Macaca fascicularis APCS Pentaxin

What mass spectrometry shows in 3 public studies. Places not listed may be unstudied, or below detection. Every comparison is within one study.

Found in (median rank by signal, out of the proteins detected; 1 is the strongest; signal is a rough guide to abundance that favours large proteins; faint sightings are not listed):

  sperm	no. 99 of 1500 (1 study)
  liver	no. 710 of 4300 (1 study)
  cerebrospinal fluid	no. 350 of 640 (1 study)